Proteins in conditioned medium of wild-type rat PC12 cells (rows 1–386 of 1930)

PC12 is a rat adrenal pheochromocytoma line widely used as a model for neuronal differentiation and neurite growth. It makes catecholamines and stores them in dense-core secretory granules. Here the medium conditioned by wild-type cells was collected to catalogue the proteins they release, as a baseline for studying secretion that depends on autophagy and on the SNARE protein VAMP7.

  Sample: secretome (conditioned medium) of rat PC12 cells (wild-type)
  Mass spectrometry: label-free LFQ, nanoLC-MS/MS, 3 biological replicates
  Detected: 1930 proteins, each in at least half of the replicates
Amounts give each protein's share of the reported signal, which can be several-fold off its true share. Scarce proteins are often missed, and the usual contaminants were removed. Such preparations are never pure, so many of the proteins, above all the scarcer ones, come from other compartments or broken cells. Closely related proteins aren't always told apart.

gene	name	amount (ppm)
Actg1	Actin, cytoplasmic 2	55000
Chgb	Secretogranin-1	39000
Ldha	L-lactate dehydrogenase A chain	36000
Pkm	Pyruvate kinase PKM	33000
Hspa8	Heat shock cognate 71 kDa protein	28000
Hsp90ab1	Heat shock protein HSP 90-beta	27000
Aldoa	Fructose-bisphosphate aldolase A	24000
Th	Tyrosine 3-monooxygenase	22000
Pgk1	Phosphoglycerate kinase 1	17000
Gstm1	Glutathione S-transferase Mu 1	15000
Scg2	Secretogranin-2	15000
Eef1a1	Elongation factor 1-alpha 1	12000
Ppia	Peptidyl-prolyl cis-trans isomerase A	12000
Actn1	Alpha-actinin-1	12000
Sod1	Superoxide dismutase [Cu-Zn]	12000
Cltc	Clathrin heavy chain 1	9700
Tuba1b	Tubulin alpha-1B chain	9300
H4c2	Histone H4	9200
Dpysl2	Dihydropyrimidinase-related protein 2	9100
Hsp90aa1	Heat shock protein HSP 90-alpha	8700
Tubb4b	Tubulin beta-4B chain	8600
Fasn	Fatty acid synthase	8600
Ddc	Aromatic-L-amino-acid decarboxylase	8300
Dpysl3	Dihydropyrimidinase-related protein 3	8100
Tkt	Transketolase	8000
Pebp1	Phosphatidylethanolamine-binding protein 1	7800
Hspa5	Endoplasmic reticulum chaperone BiP	7200
H2bc1	Histone H2B type 1	7100
Chga	Chromogranin-A	6800
Gapdh	Glyceraldehyde-3-phosphate dehydrogenase	6200
App	Amyloid-beta precursor protein	6100
Actc1/Acta1/Actg2/…	Actin, alpha cardiac muscle 1	5800
Tpi1	Triosephosphate isomerase	5700
Eef2	Elongation factor 2	5300
H1-4	Histone H1.4	5200
Gpi	Glucose-6-phosphate isomerase	5200
Msn	Moesin	5000
Dync1h1	Cytoplasmic dynein 1 heavy chain 1	4900
H3-3b	Histone H3.1	4800
Actn4	Alpha-actinin-4	4700
Mdh1	Malate dehydrogenase, cytoplasmic	4300
Ywhaz	14-3-3 protein zeta/delta	4300
Lgals1	Galectin-1	4200
Acly	ATP-citrate synthase	4200
Eno1	Alpha-enolase	4100
Arhgdia	Rho GDP-dissociation inhibitor 1	4100
Hmgb1	High mobility group protein B1	4000
Atp1a1	Sodium/potassium-transporting ATPase subunit alpha-1	4000
Wdr1	WD repeat-containing protein 1	4000
Nme2	Nucleoside diphosphate kinase B	3900
Ncl	Nucleolin	3800
Npm1	Nucleophosmin	3800
Myh9	Myosin-9	3600
Clu	Clusterin	3500
Sptan1	Spectrin alpha chain, non-erythrocytic 1	3500
Hnrnpa2b1	Heterogeneous nuclear ribonucleoproteins A2/B1	3400
Lpl	Lipoprotein lipase	3400
Lmna	Prelamin-A/C	3200
Prdx1	Peroxiredoxin-1	3200
Uba52/Rps27a/Ubb/…	Ubiquitin-ribosomal protein eL40 fusion protein	3100
H2ac18	Histone H2A type 1	3000
Calr	Calreticulin	2900
Hmgb2	High mobility group protein B2	2900
Tnr	Tenascin-R	2900
Vat1	Synaptic vesicle membrane protein VAT-1 homolog	2800
Hnrnpa3	Heterogeneous nuclear ribonucleoprotein A3	2800
Eef1g	Elongation factor 1-gamma	2800
Hspa4	Heat shock 70 kDa protein 4	2700
Uchl1	Ubiquitin carboxyl-terminal hydrolase isozyme L1	2700
Tubb5	Tubulin beta-5 chain	2600
Idh1	Isocitrate dehydrogenase [NADP] cytoplasmic	2600
Ctsl	Procathepsin L	2500
Pgam1	Phosphoglycerate mutase 1	2400
Clstn1	Calsyntenin-1	2400
Vcp	Transitional endoplasmic reticulum ATPase	2300
Pdia3	Protein disulfide-isomerase A3	2300
Ran	GTP-binding nuclear protein Ran	2300
Map1b	Microtubule-associated protein 1B	2300
Lgals3bp	Galectin-3-binding protein	2200
Acat2	Acetyl-CoA acetyltransferase, cytosolic	2100
Prdx2	Peroxiredoxin-2	2100
Uba1	Ubiquitin-like modifier-activating enzyme 1	2100
Cbr1	Carbonyl reductase [NADPH] 1	2100
Akr1b1	Aldo-keto reductase family 1 member B1	2000
Cst3	Cystatin-C	2000
Set	Protein SET	2000
RT1-Aw2	Class I histocompatibility antigen, Non-RT1.A alpha-1 chain	2000
Fabp5	Fatty acid-binding protein 5	2000
Got1	Aspartate aminotransferase, cytoplasmic	1900
Fscn1	Fascin	1900
Gdi1	Rab GDP dissociation inhibitor alpha	1900
Mif	Macrophage migration inhibitory factor	1900
Hnrnpa1	Heterogeneous nuclear ribonucleoprotein A1	1900
Hint1	Adenosine 5'-monophosphoramidase HINT1	1800
Anxa2	Annexin A2	1800
Stip1	Stress-induced-phosphoprotein 1	1800
Gstp1	Glutathione S-transferase P	1800
Hsp90b1	Endoplasmin	1700
Plec	Plectin	1700
Cfl1	Cofilin-1	1600
Ctsb	Cathepsin B	1600
Slit3	Slit homolog 3 protein	1500
Ddt	D-dopachrome decarboxylase	1500
Thy1	Thy-1 membrane glycoprotein	1500
Pfn1	Profilin-1	1500
Cand1	Cullin-associated NEDD8-dissociated protein 1	1500
Ldlr	Low-density lipoprotein receptor	1400
L1cam	Neural cell adhesion molecule L1	1400
Myh10	Myosin-10	1400
Pygb	Glycogen phosphorylase, brain form	1400
Clic1	Chloride intracellular channel protein 1	1400
Fdps	Farnesyl pyrophosphate synthase	1400
Ywhab	14-3-3 protein beta/alpha	1400
Hnrnpk	Heterogeneous nuclear ribonucleoprotein K	1300
Ptgr1	Prostaglandin reductase 1	1300
Rpsa	Small ribosomal subunit protein uS2	1300
Vgf	Neurosecretory protein VGF	1300
Bsg	Basigin	1300
Eno2	Gamma-enolase	1300
Apex1	DNA repair nuclease/redox regulator APEX1	1300
B2m	Beta-2-microglobulin	1300
Aebp1	Adipocyte enhancer-binding protein 1	1300
Nucb1	Nucleobindin-1	1300
Snd1	Staphylococcal nuclease domain-containing protein 1	1300
Rps3	Small ribosomal subunit protein uS3	1300
Eef1a2	Elongation factor 1-alpha 2	1300
Arf1/Arf3	ADP-ribosylation factor 1	1200
Tagln2	Transgelin-2	1200
Vars1	Valine--tRNA ligase	1200
Pfkl	ATP-dependent 6-phosphofructokinase, liver type	1200
Eif4a2	Eukaryotic initiation factor 4A-II	1200
Atic	Bifunctional purine biosynthesis protein ATIC	1200
Ddx39b	Spliceosome RNA helicase Ddx39b	1100
Anp32a	Acidic leucine-rich nuclear phosphoprotein 32 family member A	1100
Gdi2	Rab GDP dissociation inhibitor beta	1100
Csrp1	Cysteine and glycine-rich protein 1	1100
Aplp2	Amyloid beta precursor like protein 2	1100
Ywhah	14-3-3 protein eta	1100
Eif5a	Eukaryotic translation initiation factor 5A-1	1100
Prph	Peripherin	1100
Rack1	Small ribosomal subunit protein RACK1	1100
Pafah1b1	Platelet-activating factor acetylhydrolase IB subunit alpha	1100
Fkbp1a	Peptidyl-prolyl cis-trans isomerase FKBP1A	1100
Ncam1	Neural cell adhesion molecule 1	1100
Cct3	T-complex protein 1 subunit gamma	1100
Ywhae	14-3-3 protein epsilon	1000
Pfkp	ATP-dependent 6-phosphofructokinase, platelet type	1000
Cp	Ceruloplasmin	1000
Eml2	Echinoderm microtubule-associated protein-like 2	1000
Atp6v1b2	V-type proton ATPase subunit B, brain isoform	980
Sars1	Serine--tRNA ligase, cytoplasmic	960
Glod4	Glyoxalase domain-containing protein 4	960
Eif3b	Eukaryotic translation initiation factor 3 subunit B	950
Rps8	Small ribosomal subunit protein eS8	950
Itga1	Integrin alpha-1	940
Hnrnpl	Heterogeneous nuclear ribonucleoprotein L	930
Prdx6	Peroxiredoxin-6	920
Wars1	Tryptophan--tRNA ligase, cytoplasmic	920
Rps16	Small ribosomal subunit protein uS9	910
Tpm4	Tropomyosin alpha-4 chain	910
H1-0	Histone H1.0	910
Rps9	Small ribosomal subunit protein uS4	900
Eif3a	Eukaryotic translation initiation factor 3 subunit A	900
Cct2	T-complex protein 1 subunit beta	890
Gnb1	Guanine nucleotide-binding protein G(I)/G(S)/G(T) subunit beta-1	890
Actr2	Actin-related protein 2	890
Slc3a2	Amino acid transporter heavy chain SLC3A2	890
Mdh2	Malate dehydrogenase, mitochondrial	880
Ddb1	DNA damage-binding protein 1	880
Rac1	Ras-related C3 botulinum toxin substrate 1	870
Pabpc1	Polyadenylate-binding protein 1	870
Nsfl1c	NSFL1 cofactor p47	870
Atp1b1	Sodium/potassium-transporting ATPase subunit beta-1	860
Rpl5	Large ribosomal subunit protein uL18	850
Pafah1b3	Platelet-activating factor acetylhydrolase IB subunit alpha1	850
Emb	Embigin	850
Slc2a3	Solute carrier family 2, facilitated glucose transporter member 3	840
Gnai2	Guanine nucleotide-binding protein G(i) subunit alpha-2	840
P4hb	Protein disulfide-isomerase	840
Rps2	Small ribosomal subunit protein uS5	830
Dpp3	Dipeptidyl peptidase 3	820
Vwa5a	von Willebrand factor A domain-containing protein 5A	820
Dcun1d5	DCN1-like protein 5	810
Epcam	Epithelial cell adhesion molecule	810
Txnl1	Thioredoxin-like protein 1	810
Tcp1	T-complex protein 1 subunit alpha	800
Ahcy	Adenosylhomocysteinase	800
Gsn	Gelsolin	790
Rpl4	Large ribosomal subunit protein uL4	790
Cct4	T-complex protein 1 subunit delta	780
Snrnp200	U5 small nuclear ribonucleoprotein 200 kDa helicase	780
Pgm1	Phosphoglucomutase-1	780
Ywhag	14-3-3 protein gamma	760
Hnrnpu	Heterogeneous nuclear ribonucleoprotein U	760
Qdpr	Dihydropteridine reductase	760
Rbbp7	Histone-binding protein RBBP7	760
Thop1	Thimet oligopeptidase	750
Kpnb1	Importin subunit beta-1	750
Capn1	Calpain-1 catalytic subunit	750
Tcn2	Transcobalamin-2	750
P16391	RT1 class I histocompatibility antigen, AA alpha chain	740
Eif3c	Eukaryotic translation initiation factor 3 subunit C	740
Stxbp1	Syntaxin-binding protein 1	730
Syp	Synaptophysin	730
Cadm1	Cell adhesion molecule 1	720
Rars1	Arginine--tRNA ligase, cytoplasmic	720
Alcam	CD166 antigen	720
Septin7	Septin-7	710
Ctsd	Cathepsin D	710
Hprt1	Hypoxanthine-guanine phosphoribosyltransferase	710
Rps3a	Small ribosomal subunit protein eS1	700
Xpo1	Exportin-1	690
Dars1	Aspartate--tRNA ligase, cytoplasmic	690
Gnao1	Guanine nucleotide-binding protein G(o) subunit alpha	690
Rnpep	Aminopeptidase B	690
Dstn	Destrin	680
Psma6	Proteasome subunit alpha type-6	680
St13	Hsc70-interacting protein	670
Aldh9a1	4-trimethylaminobutyraldehyde dehydrogenase	670
Hnrnpc	Heterogeneous nuclear ribonucleoprotein C	660
Septin2	Septin-2	660
Ube2n	Ubiquitin-conjugating enzyme E2 N	650
Dnm1	Dynamin-1	650
Hdgf	Hepatoma-derived growth factor	650
Aars1	Alanine--tRNA ligase, cytoplasmic	650
Ap1b1	AP-1 complex subunit beta-1	650
Pgd	6-phosphogluconate dehydrogenase, decarboxylating	650
Psmd2	26S proteasome non-ATPase regulatory subunit 2	640
Sub1	Activated RNA polymerase II transcriptional coactivator p15	640
Otub1	Ubiquitin thioesterase OTUB1	640
Rps4x	Small ribosomal subunit protein eS4	630
Cct5	T-complex protein 1 subunit epsilon	630
Psma3	Proteasome subunit alpha type-3	620
Rps25	Small ribosomal subunit protein eS25	620
Prmt1	Protein arginine N-methyltransferase 1	620
Ywhaq	14-3-3 protein theta	610
Krt18	Keratin, type I cytoskeletal 18	610
Man2a1	Alpha-mannosidase 2	610
Psma2	Proteasome subunit alpha type-2	610
Blmh	Bleomycin hydrolase	610
Arpc1b	Actin-related protein 2/3 complex subunit 1B	610
Lgals3	Galectin-3	610
Krt8	Keratin, type II cytoskeletal 8	610
Asns	Asparagine synthetase [glutamine-hydrolyzing]	600
Pnp	Purine nucleoside phosphorylase	600
Txnrd1	Thioredoxin reductase 1, cytoplasmic	600
Acaca	Acetyl-CoA carboxylase 1	600
Slc16a1	Monocarboxylate transporter 1	600
Lta4h	Leukotriene A-4 hydrolase	600
Khsrp	Far upstream element-binding protein 2	600
Gpd1	Glycerol-3-phosphate dehydrogenase [NAD(+)], cytoplasmic	590
Nisch	Nischarin	590
Itgb1	Integrin beta-1	590
Nucks1	Nuclear ubiquitous casein and cyclin-dependent kinase substrate 1	590
Isoc1	Isochorismatase domain-containing protein 1	590
Psma7	Proteasome subunit alpha type-7	590
Trim28	Transcription intermediary factor 1-beta	580
Txn	Thioredoxin	580
Actr3	Actin-related protein 3	580
Psma1	Proteasome subunit alpha type-1	580
Mcam	Cell surface glycoprotein MUC18	570
Macroh2a1	Core histone macro-H2A.1	570
Crmp1	Dihydropyrimidinase-related protein 1	560
Cacybp	Calcyclin-binding protein	560
Copb1	Coatomer subunit beta	560
Ap2b1	AP-2 complex subunit beta	560
Fubp1	Far upstream element-binding protein 1	550
Tubb2b	Tubulin beta-2B chain	550
Ampd3	AMP deaminase 3	550
Vcl	Vinculin	550
Rbmxrtl	RNA-binding motif protein, X chromosome retrogene-like	550
Qsox1	Sulfhydryl oxidase 1	550
Nedd4	E3 ubiquitin-protein ligase NEDD4	550
Prdx4	Peroxiredoxin-4	540
Tmpo	Lamina-associated polypeptide 2, isoform beta	540
G6pdx	Glucose-6-phosphate 1-dehydrogenase	540
Hdgfl3	Hepatoma-derived growth factor-related protein 3	530
Got2	Aspartate aminotransferase, mitochondrial	530
Aco1	Cytoplasmic aconitate hydratase	530
Ppid	Peptidyl-prolyl cis-trans isomerase D	520
Rtcb	RNA-splicing ligase RtcB homolog	510
Mthfd1	C-1-tetrahydrofolate synthase, cytoplasmic	510
Tpm3	Tropomyosin alpha-3 chain	510
Nsf	Vesicle-fusing ATPase	510
Gsto1	Glutathione S-transferase omega-1	500
Ppib	Peptidyl-prolyl cis-trans isomerase B	500
Atp6ap2	Renin receptor	500
Taldo1	Transaldolase	490
Ddx1	ATP-dependent RNA helicase DDX1	490
Pa2g4	Proliferation-associated protein 2G4	480
Sumo2	Small ubiquitin-related modifier 2	470
Kars1	Lysine--tRNA ligase	470
Rhoa	Transforming protein RhoA	470
Hnrnph1	Heterogeneous nuclear ribonucleoprotein H	470
Trpv2	Transient receptor potential cation channel subfamily V member 2	470
Scg3	Secretogranin-3	470
Rnh1	Ribonuclease inhibitor	470
Cndp2	Cytosolic non-specific dipeptidase	460
Ppp2cb	Serine/threonine-protein phosphatase 2A catalytic subunit beta isoform	460
Eef1d	Elongation factor 1-delta	460
Tubb3	Tubulin beta-3 chain	460
Gsr	Glutathione reductase	460
Aco2	Aconitate hydratase, mitochondrial	460
Map4	Microtubule-associated protein 4	460
Syncrip	Heterogeneous nuclear ribonucleoprotein Q	460
Kif5b	Kinesin-1 heavy chain	460
Tpr	Nucleoprotein TPR	450
Nap1l4	Nucleosome assembly protein 1-like 4	450
Rpl17	Large ribosomal subunit protein uL22	450
Ybx1	Y-box-binding protein 1	450
Nampt	Nicotinamide phosphoribosyltransferase	450
Isyna1	Inositol-3-phosphate synthase 1	450
Acy1a	Aminoacylase-1A	440
Etf1	Eukaryotic peptide chain release factor subunit 1	440
Eif3i	Eukaryotic translation initiation factor 3 subunit I	440
C1qtnf1	Complement C1q tumor necrosis factor-related protein 1	440
Tpt1	Translationally-controlled tumor protein	440
Flnc	Filamin-C	430
Arpc2	Actin-related protein 2/3 complex subunit 2	430
Rps6	Small ribosomal subunit protein eS6	430
Mapk3	Mitogen-activated protein kinase 3	430
Aprt	Adenine phosphoribosyltransferase	430
Gnaq	Guanine nucleotide-binding protein G(q) subunit alpha	420
Eif2s3/Eif2s3y	Eukaryotic translation initiation factor 2 subunit 3, X-linked	420
Capn2	Calpain-2 catalytic subunit	420
Arcn1	Coatomer subunit delta	420
Prpf19	Pre-mRNA-processing factor 19	420
Camk2d	Calcium/calmodulin-dependent protein kinase type II subunit delta	410
Septin11	Septin-11	410
Gaa	Lysosomal alpha-glucosidase	410
Lap3	Cytosol aminopeptidase	400
Lnpep	Leucyl-cystinyl aminopeptidase	400
Cstb	Cystatin-B	400
Hspa9	Stress-70 protein, mitochondrial	390
Tpp2	Tripeptidyl-peptidase 2	390
Psmb8	Proteasome subunit beta type-8	390
Eif2s1	Eukaryotic translation initiation factor 2 subunit 1	390
Gars1	Glycine--tRNA ligase	390
Hnrnpd	Heterogeneous nuclear ribonucleoprotein D0	390
Myo1c	Unconventional myosin-Ic	390
Pafah1b2	Platelet-activating factor acetylhydrolase IB subunit alpha2	390
Hdlbp	Vigilin	380
Apeh	Acylamino-acid-releasing enzyme	380
Ilf3	Interleukin enhancer-binding factor 3	380
Pc	Pyruvate carboxylase, mitochondrial	380
Abhd14b	Putative protein-lysine deacylase ABHD14B	380
Rlc-a	Myosin regulatory light chain RLC-A	380
Pdia6	Protein disulfide-isomerase A6	380
Gsta4	Glutathione S-transferase alpha-4	380
Ezr	Ezrin	380
Ide	Insulin-degrading enzyme	370
Dpp7	Dipeptidyl peptidase 2	370
Psme2	Proteasome activator complex subunit 2	370
Psme1	Proteasome activator complex subunit 1	370
Rpl7a	Large ribosomal subunit protein eL8	370
Eif3d	Eukaryotic translation initiation factor 3 subunit D	370
Caprin1	Caprin-1	370
Rpl3	Large ribosomal subunit protein uL3	370
Rps20	Small ribosomal subunit protein uS10	370
Asl	Argininosuccinate lyase	360
Psma4	Proteasome subunit alpha type-4	360
Pfkm	ATP-dependent 6-phosphofructokinase, muscle type	360
Rpl7	Large ribosomal subunit protein uL30	360
Dnm1l	Dynamin-1-like protein	360
Pfn2	Profilin-2	360
Olfm1	Noelin	360
Cap1	Adenylyl cyclase-associated protein 1	360
Impact	Protein IMPACT	360
Rpl18	Large ribosomal subunit protein eL18	360
Vps26a	Vacuolar protein sorting-associated protein 26A	350
Copb2	Coatomer subunit beta'	350
Rab6a	Ras-related protein Rab-6A	350
Ap2a2	AP-2 complex subunit alpha-2	350
Psmb9	Proteasome subunit beta type-9	350
Park7	Parkinson disease protein 7 homolog	350
Psmb1	Proteasome subunit beta type-1	350
Glo1	Lactoylglutathione lyase	350
Hexa	Beta-hexosaminidase subunit alpha	350
Psmc2	26S proteasome regulatory subunit 7	350
Ube2v2	Ubiquitin-conjugating enzyme E2 variant 2	350
Rab11b	Ras-related protein Rab-11B	340
Ppp2r2a	Serine/threonine-protein phosphatase 2A 55 kDa regulatory subunit B alpha isoform	340
Rps14	Small ribosomal subunit protein uS11	340
Rps15a	Small ribosomal subunit protein uS8	340
Gstm5	Glutathione S-transferase Mu 5	340
Rps11	Small ribosomal subunit protein uS17	340

Granule cargo proteins secretogranin-1, secretogranin-2 and chromogranin-A rank high alongside the catecholamine enzymes tyrosine hydroxylase and aromatic-L-amino-acid decarboxylase, as expected for a chromaffin-derived line. Many abundant cytosolic proteins such as glycolytic enzymes, chaperones and histones also appear. These may come from unconventional secretion, extracellular vesicles or cell lysis, so not everything listed is a classically secreted protein.